Ubfd1 Ubiquitin family domain containing 1, Rattus norvegicus

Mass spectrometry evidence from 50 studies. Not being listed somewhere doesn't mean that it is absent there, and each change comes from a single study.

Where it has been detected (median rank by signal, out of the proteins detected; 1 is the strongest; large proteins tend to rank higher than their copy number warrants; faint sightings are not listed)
- heart primordium  rank 690 of 7200 (1 study)
- primitive heart tube  rank 790 of 7100 (1 study)
- submandibular gland  rank 870 of 4700 (1 study)
- INS-1E cells  rank 1500 of 10000 (1 study)
- cerebellar white matter  rank 1100 of 4900 (1 study)
- neurointermediate lobe of pituitary  rank 1400 of 7400 (2 studies, 1200 to 1700)
- R28 cells  rank 1100 of 4200 (1 study)
- cultured neuronal cells  rank 1500 of 6300 (1 study)
- spinal cord  rank 1600 of 6700 (2 studies, 1500 to 1600)
- Sertoli cells  rank 1400 of 4400 (1 study)
- spermatids  rank 1400 of 4200 (1 study)
- heart left ventricle  rank 1300 of 3300 (2 studies, 220 to 2300)
- spermatocytes  rank 1500 of 4300 (1 study)
- thymus  rank 1400 of 3800 (1 study)
- cerebellum molecular layer  rank 1700 of 5100 (1 study)
- INS-1 cells  rank 1800 of 5000 (1 study)
- cerebral cortex  rank 1700 of 3900 (1 study)
- PC12 cells  rank 1600 of 3700 (2 studies, 1600 to 1700)
- kidney  rank 2300 of 7300 (3 studies, 2100 to 3000)
- oligodendrocyte precursor cells  rank 1700 of 3400 (1 study)
- cortical neurons  rank 1700 of 3300 (2 studies, 1000 to 2400)
- NR8383 cells  rank 2300 of 6000 (1 study)
- cardiomyocytes  rank 2100 of 4700 (2 studies, 1800 to 2400)
- medial amygdala  rank 2100 of 4500 (1 study)
- hippocampus  rank 2300 of 5200 (6 studies, 1700 to 3000)
- lung  rank 2900 of 7600 (2 studies, 2700 to 3000)
- trigeminal ganglion  rank 2300 of 4800 (1 study)
- nucleus accumbens  rank 2600 of 5900 (2 studies, 2400 to 2800)
- testis  rank 2500 of 5600 (1 study)
- liver  rank 2300 of 4100 (5 studies, 1800 to 3100)
- skeletal muscle  rank 2200 of 3400 (1 study)
- heart  rank 3000 of 6400 (3 studies, 2300 to 3300)
- kidney tubules  rank 3000 of 5900 (1 study)
- medial prefrontal cortex  rank 2600 of 4500 (1 study)
- RCS cells  rank 2300 of 3400 (1 study)
- left atrium  rank 3200 of 5600 (1 study)
- right atrium  rank 3200 of 5700 (1 study)
- atrial cardiomyocytes  rank 3000 of 4400 (1 study)
- left ventricle  rank 3300 of 5400 (1 study)
- bone marrow mesenchymal stromal cells  rank 4200 of 7300 (1 study)
- right ventricle  rank 3600 of 5300 (1 study)
- frontal cortex  rank 3800 of 5800 (2 studies, 3300 to 4200)
- glomerulus  rank 3900 of 6200 (1 study)

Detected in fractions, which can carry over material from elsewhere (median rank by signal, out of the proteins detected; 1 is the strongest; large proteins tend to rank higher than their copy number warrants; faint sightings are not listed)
- INS-1E cells, cytoplasm  rank 740 of 6800 (1 study)

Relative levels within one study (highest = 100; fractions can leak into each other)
- skeletal muscle 100, testis 50, kidney 36, lung 34
- fractions of INS-1E cells: cytoplasm 100, whole 29, nucleus 1, membranes 1

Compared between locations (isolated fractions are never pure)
- cytoplasm vs total lysate, in Rattus norvegicus INS-1E cells: 2.3-fold higher (n=3)
- membrane fraction vs total lysate, in Rattus norvegicus INS-1E cells: 36-fold lower (n=3)
- nucleus vs total lysate, in Rattus norvegicus INS-1E cells: 25-fold lower (n=3)
- leg muscle vs kidney, in Rattus norvegicus: 3.1-fold higher (n=4)